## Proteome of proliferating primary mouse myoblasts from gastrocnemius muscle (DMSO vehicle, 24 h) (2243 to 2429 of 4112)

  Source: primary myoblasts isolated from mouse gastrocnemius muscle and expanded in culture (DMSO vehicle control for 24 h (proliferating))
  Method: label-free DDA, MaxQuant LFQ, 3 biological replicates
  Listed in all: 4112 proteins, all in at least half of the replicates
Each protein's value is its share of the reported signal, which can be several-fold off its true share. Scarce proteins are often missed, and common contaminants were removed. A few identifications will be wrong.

{"Gene": "Gfpt1", "Name": "Glutamine--fructose-6-phosphate aminotransferase [isomerizing] 1", "Abundance (ppm)": 28, "Detected in": "3/3"}
{"Gene": "Dhrs7b", "Name": "Dehydrogenase/reductase SDR family member 7B", "Abundance (ppm)": 28, "Detected in": "3/3"}
{"Gene": "Tbcb", "Name": "Tubulin-folding cofactor B", "Abundance (ppm)": 28, "Detected in": "3/3"}
{"Gene": "Trim72", "Name": "Tripartite motif-containing protein 72", "Abundance (ppm)": 28, "Detected in": "3/3"}
{"Gene": "Rrp8", "Name": "Ribosomal RNA-processing protein 8", "Abundance (ppm)": 27, "Detected in": "3/3"}
{"Gene": "Cst3", "Name": "Cystatin-C", "Abundance (ppm)": 27, "Detected in": "3/3"}
{"Gene": "Emc10", "Name": "ER membrane protein complex subunit 10", "Abundance (ppm)": 27, "Detected in": "3/3"}
{"Gene": "Nipsnap1", "Name": "Protein NipSnap homolog 1", "Abundance (ppm)": 27, "Detected in": "3/3"}
{"Gene": "Cops7a", "Name": "COP9 signalosome complex subunit 7a", "Abundance (ppm)": 27, "Detected in": "3/3"}
{"Gene": "Copz1", "Name": "Coatomer subunit zeta-1", "Abundance (ppm)": 27, "Detected in": "3/3"}
{"Gene": "Agpat3", "Name": "1-acyl-sn-glycerol-3-phosphate acyltransferase gamma", "Abundance (ppm)": 27, "Detected in": "3/3"}
{"Gene": "Zw10", "Name": "Centromere/kinetochore protein zw10 homolog", "Abundance (ppm)": 27, "Detected in": "3/3"}
{"Gene": "Ppp2r1b", "Name": "Serine/threonine-protein phosphatase 2A 65 kDa regulatory subunit A beta isoform", "Abundance (ppm)": 27, "Detected in": "3/3"}
{"Gene": "Stx8", "Name": "Syntaxin-8", "Abundance (ppm)": 27, "Detected in": "3/3"}
{"Gene": "Jpt1", "Name": "Jupiter microtubule associated homolog 1", "Abundance (ppm)": 27, "Detected in": "3/3"}
{"Gene": "Jagn1", "Name": "Protein jagunal homolog 1", "Abundance (ppm)": 27, "Detected in": "3/3"}
{"Gene": "Dido1", "Name": "Death-inducer obliterator 1", "Abundance (ppm)": 27, "Detected in": "3/3"}
{"Gene": "Creb1", "Name": "Cyclic AMP-responsive element-binding protein 1", "Abundance (ppm)": 27, "Detected in": "3/3"}
{"Gene": "Exosc2", "Name": "Exosome complex component RRP4", "Abundance (ppm)": 27, "Detected in": "3/3"}
{"Gene": "Ecpas", "Name": "Proteasome adapter and scaffold protein ECM29", "Abundance (ppm)": 27, "Detected in": "3/3"}
{"Gene": "Kif2a", "Name": "Kinesin-like protein KIF2A", "Abundance (ppm)": 27, "Detected in": "3/3"}
{"Gene": "Ciapin1", "Name": "Anamorsin", "Abundance (ppm)": 27, "Detected in": "3/3"}
{"Gene": "Scamp1", "Name": "Secretory carrier-associated membrane protein 1", "Abundance (ppm)": 27, "Detected in": "3/3"}
{"Gene": "Cavin4", "Name": "Caveolae-associated protein 4", "Abundance (ppm)": 27, "Detected in": "3/3"}
{"Gene": "Slc39a10", "Name": "Zinc transporter ZIP10", "Abundance (ppm)": 27, "Detected in": "3/3"}
{"Gene": "Polr3a", "Name": "DNA-directed RNA polymerase", "Abundance (ppm)": 27, "Detected in": "3/3"}
{"Gene": "Sil1", "Name": "Nucleotide exchange factor SIL1", "Abundance (ppm)": 27, "Detected in": "3/3"}
{"Gene": "Zc3h4", "Name": "Zinc finger CCCH domain-containing protein 4", "Abundance (ppm)": 27, "Detected in": "3/3"}
{"Gene": "Pno1", "Name": "RNA-binding protein PNO1", "Abundance (ppm)": 26, "Detected in": "3/3"}
{"Gene": "Fxn", "Name": "Frataxin, mitochondrial", "Abundance (ppm)": 26, "Detected in": "3/3"}
{"Gene": "Mri1", "Name": "Methylthioribose-1-phosphate isomerase", "Abundance (ppm)": 26, "Detected in": "3/3"}
{"Gene": "Gcsh", "Name": "Glycine cleavage system H protein, mitochondrial", "Abundance (ppm)": 26, "Detected in": "3/3"}
{"Gene": "Tspo", "Name": "Translocator protein", "Abundance (ppm)": 26, "Detected in": "3/3"}
{"Gene": "Wiz", "Name": "Protein Wiz", "Abundance (ppm)": 26, "Detected in": "3/3"}
{"Gene": "Leo1", "Name": "RNA polymerase-associated protein LEO1", "Abundance (ppm)": 26, "Detected in": "3/3"}
{"Gene": "Urb2", "Name": "URB2 ribosome biogenesis 2 homolog (S. cerevisiae)", "Abundance (ppm)": 26, "Detected in": "3/3"}
{"Gene": "Snx6", "Name": "Sorting nexin-6", "Abundance (ppm)": 26, "Detected in": "3/3"}
{"Gene": "Pqbp1", "Name": "Polyglutamine-binding protein 1", "Abundance (ppm)": 26, "Detected in": "3/3"}
{"Gene": "Cwc22", "Name": "Pre-mRNA-splicing factor CWC22 homolog", "Abundance (ppm)": 26, "Detected in": "3/3"}
{"Gene": "Fat1", "Name": "FAT atypical cadherin 1", "Abundance (ppm)": 26, "Detected in": "3/3"}
{"Gene": "Scrib", "Name": "Protein scribble homolog", "Abundance (ppm)": 26, "Detected in": "3/3"}
{"Gene": "Cpne2", "Name": "Copine-2", "Abundance (ppm)": 26, "Detected in": "3/3"}
{"Gene": "Bnip1", "Name": "Vesicle transport protein SEC20", "Abundance (ppm)": 26, "Detected in": "3/3"}
{"Gene": "Thoc7", "Name": "THO complex subunit 7 homolog", "Abundance (ppm)": 26, "Detected in": "3/3"}
{"Gene": "Pofut1", "Name": "GDP-fucose protein O-fucosyltransferase 1", "Abundance (ppm)": 26, "Detected in": "3/3"}
{"Gene": "Igf2bp2", "Name": "Insulin-like growth factor 2 mRNA-binding protein 2", "Abundance (ppm)": 26, "Detected in": "3/3"}
{"Gene": "Elp1", "Name": "Elongator complex protein 1", "Abundance (ppm)": 26, "Detected in": "3/3"}
{"Gene": "Sec24d", "Name": "SEC24 homolog D, COPII coat complex component", "Abundance (ppm)": 26, "Detected in": "3/3"}
{"Gene": "Wtap", "Name": "Pre-mRNA-splicing regulator WTAP", "Abundance (ppm)": 26, "Detected in": "3/3"}
{"Gene": "Ebf2/Ebf3", "Name": "Transcription factor COE2", "Abundance (ppm)": 26, "Detected in": "3/3"}
{"Gene": "Otud4", "Name": "OTU domain-containing protein 4", "Abundance (ppm)": 26, "Detected in": "3/3"}
{"Gene": "Dhcr24", "Name": "Delta(24)-sterol reductase", "Abundance (ppm)": 26, "Detected in": "3/3"}
{"Gene": "Ipo9", "Name": "Importin-9", "Abundance (ppm)": 26, "Detected in": "3/3"}
{"Gene": "Sars2", "Name": "Serine--tRNA ligase, mitochondrial", "Abundance (ppm)": 26, "Detected in": "3/3"}
{"Gene": "Ubr5", "Name": "E3 ubiquitin-protein ligase UBR5", "Abundance (ppm)": 26, "Detected in": "3/3"}
{"Gene": "Strn3", "Name": "Striatin-3", "Abundance (ppm)": 26, "Detected in": "3/3"}
{"Gene": "Dhx36", "Name": "ATP-dependent DNA/RNA helicase DHX36", "Abundance (ppm)": 26, "Detected in": "3/3"}
{"Gene": "Map2k1", "Name": "Dual specificity mitogen-activated protein kinase kinase 1", "Abundance (ppm)": 26, "Detected in": "3/3"}
{"Gene": "Cwc27", "Name": "Spliceosome-associated protein CWC27 homolog", "Abundance (ppm)": 25, "Detected in": "3/3"}
{"Gene": "Isy1", "Name": "Pre-mRNA-splicing factor ISY1 homolog", "Abundance (ppm)": 25, "Detected in": "3/3"}
{"Gene": "Dimt1", "Name": "Dimethyladenosine transferase", "Abundance (ppm)": 25, "Detected in": "3/3"}
{"Gene": "Arl3", "Name": "ADP-ribosylation factor-like protein 3", "Abundance (ppm)": 25, "Detected in": "3/3"}
{"Gene": "Acsf3", "Name": "Malonate--CoA ligase ACSF3, mitochondrial", "Abundance (ppm)": 25, "Detected in": "3/3"}
{"Gene": "Nedd8", "Name": "Ubiquitin-like protein NEDD8", "Abundance (ppm)": 25, "Detected in": "3/3"}
{"Gene": "Tst", "Name": "Thiosulfate sulfurtransferase", "Abundance (ppm)": 25, "Detected in": "3/3"}
{"Gene": "Clpb", "Name": "Mitochondrial disaggregase", "Abundance (ppm)": 25, "Detected in": "3/3"}
{"Gene": "Spr", "Name": "Sepiapterin reductase", "Abundance (ppm)": 25, "Detected in": "3/3"}
{"Gene": "Chlsn", "Name": "Cholesin", "Abundance (ppm)": 25, "Detected in": "3/3"}
{"Gene": "Rpf1", "Name": "Ribosome production factor 1", "Abundance (ppm)": 25, "Detected in": "3/3"}
{"Gene": "Spout1", "Name": "28S rRNA (uridine-N(3))-methyltransferase", "Abundance (ppm)": 25, "Detected in": "3/3"}
{"Gene": "Coa3", "Name": "Cytochrome c oxidase assembly factor 3 homolog, mitochondrial", "Abundance (ppm)": 25, "Detected in": "3/3"}
{"Gene": "Mrpl54", "Name": "Large ribosomal subunit protein mL54", "Abundance (ppm)": 25, "Detected in": "3/3"}
{"Gene": "Bpnt1", "Name": "3'(2'),5'-bisphosphate nucleotidase 1", "Abundance (ppm)": 25, "Detected in": "3/3"}
{"Gene": "Hsdl2", "Name": "Hydroxysteroid dehydrogenase-like protein 2", "Abundance (ppm)": 25, "Detected in": "3/3"}
{"Gene": "Pigt", "Name": "GPI-anchor transamidase component PIGT", "Abundance (ppm)": 25, "Detected in": "3/3"}
{"Gene": "Mrps18a", "Name": "Large ribosomal subunit protein mL66", "Abundance (ppm)": 25, "Detected in": "3/3"}
{"Gene": "Mrps11", "Name": "Small ribosomal subunit protein uS11m", "Abundance (ppm)": 25, "Detected in": "3/3"}
{"Gene": "Sdhd", "Name": "Succinate dehydrogenase [ubiquinone] cytochrome b small subunit, mitochondrial", "Abundance (ppm)": 25, "Detected in": "3/3"}
{"Gene": "Acaca", "Name": "Acetyl-CoA carboxylase 1", "Abundance (ppm)": 25, "Detected in": "3/3"}
{"Gene": "Nmes1", "Name": "Normal mucosa of esophagus-specific gene 1 protein", "Abundance (ppm)": 25, "Detected in": "3/3"}
{"Gene": "Fdxr", "Name": "NADPH:adrenodoxin oxidoreductase, mitochondrial", "Abundance (ppm)": 25, "Detected in": "3/3"}
{"Gene": "Atxn10", "Name": "Ataxin-10", "Abundance (ppm)": 25, "Detected in": "3/3"}
{"Gene": "Lamtor2", "Name": "Ragulator complex protein LAMTOR2", "Abundance (ppm)": 25, "Detected in": "3/3"}
{"Gene": "Rbm4/Rbm4b", "Name": "RNA-binding protein 4", "Abundance (ppm)": 25, "Detected in": "3/3"}
{"Gene": "Acot13", "Name": "Acyl-coenzyme A thioesterase 13", "Abundance (ppm)": 25, "Detected in": "3/3"}
{"Gene": "Sub1", "Name": "Activated RNA polymerase II transcriptional coactivator p15", "Abundance (ppm)": 25, "Detected in": "3/3"}
{"Gene": "Ctnnbl1", "Name": "Beta-catenin-like protein 1", "Abundance (ppm)": 25, "Detected in": "3/3"}
{"Gene": "Cbfb", "Name": "Core-binding factor subunit beta", "Abundance (ppm)": 25, "Detected in": "3/3"}
{"Gene": "Mrpl17", "Name": "Large ribosomal subunit protein bL17m", "Abundance (ppm)": 25, "Detected in": "3/3"}
{"Gene": "Imp3", "Name": "U3 small nucleolar ribonucleoprotein protein IMP3", "Abundance (ppm)": 25, "Detected in": "3/3"}
{"Gene": "Csnk1a1", "Name": "Casein kinase I isoform alpha", "Abundance (ppm)": 25, "Detected in": "3/3"}
{"Gene": "Rhot2", "Name": "Mitochondrial Rho GTPase 2", "Abundance (ppm)": 25, "Detected in": "3/3"}
{"Gene": "Cul4a", "Name": "Cullin-4A", "Abundance (ppm)": 25, "Detected in": "3/3"}
{"Gene": "Rbbp5", "Name": "Retinoblastoma-binding protein 5", "Abundance (ppm)": 25, "Detected in": "3/3"}
{"Gene": "Comtd1", "Name": "Catechol O-methyltransferase domain-containing protein 1", "Abundance (ppm)": 25, "Detected in": "3/3"}
{"Gene": "Syne1", "Name": "Nesprin-1", "Abundance (ppm)": 25, "Detected in": "3/3"}
{"Gene": "Akap1", "Name": "A-kinase anchor protein 1, mitochondrial", "Abundance (ppm)": 25, "Detected in": "3/3"}
{"Gene": "Pitpnb", "Name": "Phosphatidylinositol transfer protein beta isoform", "Abundance (ppm)": 24, "Detected in": "3/3"}
{"Gene": "Dnajc2", "Name": "DnaJ homolog subfamily C member 2", "Abundance (ppm)": 24, "Detected in": "3/3"}
{"Gene": "Iws1", "Name": "Protein IWS1 homolog", "Abundance (ppm)": 24, "Detected in": "3/3"}
{"Gene": "Tmem9", "Name": "Proton-transporting V-type ATPase complex assembly regulator TMEM9", "Abundance (ppm)": 24, "Detected in": "3/3"}
{"Gene": "Rab9a", "Name": "Ras-related protein Rab-9A", "Abundance (ppm)": 24, "Detected in": "3/3"}
{"Gene": "Cox20", "Name": "Cytochrome c oxidase assembly protein COX20, mitochondrial", "Abundance (ppm)": 24, "Detected in": "3/3"}
{"Gene": "Dnajc7", "Name": "DnaJ homolog subfamily C member 7", "Abundance (ppm)": 24, "Detected in": "3/3"}
{"Gene": "Rragc/Rragd", "Name": "Ras-related GTP-binding protein C", "Abundance (ppm)": 24, "Detected in": "3/3"}
{"Gene": "Mov10", "Name": "Putative helicase MOV-10", "Abundance (ppm)": 24, "Detected in": "3/3"}
{"Gene": "Anapc1", "Name": "Anaphase-promoting complex subunit 1", "Abundance (ppm)": 24, "Detected in": "3/3"}
{"Gene": "Mrps14", "Name": "Small ribosomal subunit protein uS14m", "Abundance (ppm)": 24, "Detected in": "3/3"}
{"Gene": "Aldh9a1", "Name": "4-trimethylaminobutyraldehyde dehydrogenase", "Abundance (ppm)": 24, "Detected in": "3/3"}
{"Gene": "Cemip2", "Name": "Cell surface hyaluronidase", "Abundance (ppm)": 24, "Detected in": "3/3"}
{"Gene": "Ap3d1", "Name": "AP-3 complex subunit delta-1", "Abundance (ppm)": 24, "Detected in": "3/3"}
{"Gene": "Ap1m1", "Name": "AP-1 complex subunit mu-1", "Abundance (ppm)": 24, "Detected in": "3/3"}
{"Gene": "Ptpn23", "Name": "Tyrosine-protein phosphatase non-receptor type 23", "Abundance (ppm)": 24, "Detected in": "3/3"}
{"Gene": "Ube2j1", "Name": "Ubiquitin-conjugating enzyme E2 J1", "Abundance (ppm)": 24, "Detected in": "3/3"}
{"Gene": "Ldhb", "Name": "L-lactate dehydrogenase B chain", "Abundance (ppm)": 24, "Detected in": "3/3"}
{"Gene": "Gosr2", "Name": "Golgi SNAP receptor complex member 2", "Abundance (ppm)": 24, "Detected in": "3/3"}
{"Gene": "Vbp1", "Name": "Prefoldin subunit 3", "Abundance (ppm)": 24, "Detected in": "3/3"}
{"Gene": "Yif1b", "Name": "Protein YIF1B", "Abundance (ppm)": 24, "Detected in": "3/3"}
{"Gene": "Exosc1", "Name": "Exosome complex component CSL4", "Abundance (ppm)": 24, "Detected in": "3/3"}
{"Gene": "Fam98b", "Name": "Protein FAM98B", "Abundance (ppm)": 24, "Detected in": "3/3"}
{"Gene": "Mrpl33", "Name": "Large ribosomal subunit protein bL33m", "Abundance (ppm)": 24, "Detected in": "3/3"}
{"Gene": "Nle1", "Name": "Notchless protein homolog 1", "Abundance (ppm)": 24, "Detected in": "3/3"}
{"Gene": "Pgam2", "Name": "Phosphoglycerate mutase 2", "Abundance (ppm)": 24, "Detected in": "3/3"}
{"Gene": "Slc1a5", "Name": "Neutral amino acid transporter B(0)", "Abundance (ppm)": 24, "Detected in": "3/3"}
{"Gene": "Ash2l", "Name": "Set1/Ash2 histone methyltransferase complex subunit ASH2", "Abundance (ppm)": 24, "Detected in": "3/3"}
{"Gene": "Ddx3y", "Name": "ATP-dependent RNA helicase DDX3Y", "Abundance (ppm)": 24, "Detected in": "3/3"}
{"Gene": "Atp6v1h", "Name": "V-type proton ATPase subunit H", "Abundance (ppm)": 24, "Detected in": "3/3"}
{"Gene": "Arl1", "Name": "ADP-ribosylation factor-like protein 1", "Abundance (ppm)": 24, "Detected in": "3/3"}
{"Gene": "Tfip11", "Name": "Tuftelin-interacting protein 11", "Abundance (ppm)": 24, "Detected in": "3/3"}
{"Gene": "Ube4b", "Name": "Ubiquitin conjugation factor E4 B", "Abundance (ppm)": 24, "Detected in": "3/3"}
{"Gene": "Igf2", "Name": "Insulin-like growth factor 2", "Abundance (ppm)": 24, "Detected in": "3/3"}
{"Gene": "Prmt5", "Name": "Protein arginine N-methyltransferase 5", "Abundance (ppm)": 24, "Detected in": "3/3"}
{"Gene": "Mrpl43", "Name": "Large ribosomal subunit protein mL43", "Abundance (ppm)": 24, "Detected in": "3/3"}
{"Gene": "Ap3b1", "Name": "AP-3 complex subunit beta-1", "Abundance (ppm)": 24, "Detected in": "3/3"}
{"Gene": "Kri1", "Name": "Protein KRI1 homolog", "Abundance (ppm)": 24, "Detected in": "3/3"}
{"Gene": "Aldh7a1", "Name": "Alpha-aminoadipic semialdehyde dehydrogenase", "Abundance (ppm)": 24, "Detected in": "3/3"}
{"Gene": "Pfdn2", "Name": "Prefoldin subunit 2", "Abundance (ppm)": 24, "Detected in": "3/3"}
{"Gene": "Sumf2", "Name": "Inactive C-alpha-formylglycine-generating enzyme 2", "Abundance (ppm)": 24, "Detected in": "3/3"}
{"Gene": "Hsd17b7", "Name": "3-keto-steroid reductase/17-beta-hydroxysteroid dehydrogenase 7", "Abundance (ppm)": 24, "Detected in": "3/3"}
{"Gene": "Znf22", "Name": "Zinc finger protein 22", "Abundance (ppm)": 24, "Detected in": "3/3"}
{"Gene": "Pfkl", "Name": "ATP-dependent 6-phosphofructokinase, liver type", "Abundance (ppm)": 23, "Detected in": "3/3"}
{"Gene": "Slc37a2", "Name": "Glucose-6-phosphate exchanger SLC37A2", "Abundance (ppm)": 23, "Detected in": "3/3"}
{"Gene": "Suv39h1", "Name": "Histone-lysine N-methyltransferase SUV39H1", "Abundance (ppm)": 23, "Detected in": "3/3"}
{"Gene": "Acsl1", "Name": "Long-chain-fatty-acid--CoA ligase 1", "Abundance (ppm)": 23, "Detected in": "3/3"}
{"Gene": "Mrpl55", "Name": "Large ribosomal subunit protein mL55", "Abundance (ppm)": 23, "Detected in": "3/3"}
{"Gene": "Gid8", "Name": "Glucose-induced degradation protein 8 homolog", "Abundance (ppm)": 23, "Detected in": "3/3"}
{"Gene": "Hypk", "Name": "Huntingtin-interacting protein K", "Abundance (ppm)": 23, "Detected in": "3/3"}
{"Gene": "Mrps12", "Name": "Small ribosomal subunit protein uS12m", "Abundance (ppm)": 23, "Detected in": "3/3"}
{"Gene": "Dpf2", "Name": "Zinc finger protein ubi-d4", "Abundance (ppm)": 23, "Detected in": "3/3"}
{"Gene": "Hmg20a", "Name": "High mobility group protein 20A", "Abundance (ppm)": 23, "Detected in": "3/3"}
{"Gene": "Ech1", "Name": "Delta(3,5)-Delta(2,4)-dienoyl-CoA isomerase, mitochondrial", "Abundance (ppm)": 23, "Detected in": "3/3"}
{"Gene": "Emsy", "Name": "BRCA2-interacting transcriptional repressor EMSY", "Abundance (ppm)": 23, "Detected in": "3/3"}
{"Gene": "Smpdl3b", "Name": "Acid sphingomyelinase-like phosphodiesterase 3b", "Abundance (ppm)": 23, "Detected in": "3/3"}
{"Gene": "Rnf2", "Name": "E3 ubiquitin-protein ligase RING2", "Abundance (ppm)": 23, "Detected in": "3/3"}
{"Gene": "Champ1", "Name": "Chromosome alignment-maintaining phosphoprotein 1", "Abundance (ppm)": 23, "Detected in": "3/3"}
{"Gene": "Gng12", "Name": "Guanine nucleotide-binding protein G(I)/G(S)/G(O) subunit gamma-12", "Abundance (ppm)": 23, "Detected in": "3/3"}
{"Gene": "Slc25a22", "Name": "Mitochondrial glutamate carrier 1", "Abundance (ppm)": 23, "Detected in": "3/3"}
{"Gene": "Rfc5", "Name": "Replication factor C subunit 5", "Abundance (ppm)": 23, "Detected in": "3/3"}
{"Gene": "Bicd2", "Name": "Protein bicaudal D homolog 2", "Abundance (ppm)": 23, "Detected in": "3/3"}
{"Gene": "Mcfd2", "Name": "Multiple coagulation factor deficiency protein 2 homolog", "Abundance (ppm)": 23, "Detected in": "3/3"}
{"Gene": "Rpa3", "Name": "Replication protein A 14 kDa subunit", "Abundance (ppm)": 23, "Detected in": "3/3"}
{"Gene": "Nherf1", "Name": "Na(+)/H(+) exchange regulatory cofactor NHE-RF1", "Abundance (ppm)": 23, "Detected in": "3/3"}
{"Gene": "Crabp1", "Name": "Cellular retinoic acid-binding protein 1", "Abundance (ppm)": 23, "Detected in": "2/3"}
{"Gene": "Myh13", "Name": "Myosin, heavy polypeptide 13, skeletal muscle", "Abundance (ppm)": 23, "Detected in": "3/3"}
{"Gene": "Slc7a1", "Name": "High affinity cationic amino acid transporter 1", "Abundance (ppm)": 23, "Detected in": "3/3"}
{"Gene": "Pon2", "Name": "Serum paraoxonase/arylesterase 2", "Abundance (ppm)": 23, "Detected in": "3/3"}
{"Gene": "Ndufaf1", "Name": "Complex I intermediate-associated protein 30, mitochondrial", "Abundance (ppm)": 23, "Detected in": "3/3"}
{"Gene": "Cops5", "Name": "COP9 signalosome complex subunit 5", "Abundance (ppm)": 23, "Detected in": "3/3"}
{"Gene": "1810009A15Rik", "Name": "Uncharacterized protein C11orf98 homolog", "Abundance (ppm)": 23, "Detected in": "3/3"}
{"Gene": "Os9", "Name": "Protein OS-9", "Abundance (ppm)": 23, "Detected in": "3/3"}
{"Gene": "Ubqln2", "Name": "Ubiquilin-2", "Abundance (ppm)": 23, "Detected in": "3/3"}
{"Gene": "Cd109", "Name": "CD109 antigen", "Abundance (ppm)": 23, "Detected in": "3/3"}
{"Gene": "Capn1", "Name": "Calpain-1 catalytic subunit", "Abundance (ppm)": 23, "Detected in": "3/3"}
{"Gene": "Pfdn5", "Name": "Prefoldin subunit 5", "Abundance (ppm)": 23, "Detected in": "3/3"}
{"Gene": "Mical2", "Name": "[F-actin]-monooxygenase MICAL2", "Abundance (ppm)": 23, "Detected in": "3/3"}
{"Gene": "Tmed5", "Name": "Transmembrane emp24 domain-containing protein 5", "Abundance (ppm)": 23, "Detected in": "3/3"}
{"Gene": "Megf10", "Name": "Multiple epidermal growth factor-like domains protein 10", "Abundance (ppm)": 23, "Detected in": "3/3"}
{"Gene": "Ebp", "Name": "3-beta-hydroxysteroid-Delta(8),Delta(7)-isomerase", "Abundance (ppm)": 23, "Detected in": "3/3"}
{"Gene": "Acp1", "Name": "Low molecular weight phosphotyrosine protein phosphatase", "Abundance (ppm)": 23, "Detected in": "3/3"}
{"Gene": "Tmem30a", "Name": "Cell cycle control protein 50A", "Abundance (ppm)": 22, "Detected in": "3/3"}
{"Gene": "Plcb3", "Name": "1-phosphatidylinositol 4,5-bisphosphate phosphodiesterase beta-3", "Abundance (ppm)": 22, "Detected in": "3/3"}
{"Gene": "Hmox1", "Name": "Heme oxygenase 1", "Abundance (ppm)": 22, "Detected in": "3/3"}
{"Gene": "Wls", "Name": "Protein wntless homolog", "Abundance (ppm)": 22, "Detected in": "3/3"}
{"Gene": "Birc6", "Name": "Dual E2 ubiquitin-conjugating enzyme/E3 ubiquitin-protein ligase BIRC6", "Abundance (ppm)": 22, "Detected in": "3/3"}
{"Gene": "Trim25", "Name": "E3 ubiquitin/ISG15 ligase TRIM25", "Abundance (ppm)": 22, "Detected in": "3/3"}
{"Gene": "Crot", "Name": "Peroxisomal carnitine O-octanoyltransferase", "Abundance (ppm)": 22, "Detected in": "3/3"}
{"Gene": "H2-K1", "Name": "H-2 class I histocompatibility antigen, K-B alpha chain", "Abundance (ppm)": 22, "Detected in": "3/3"}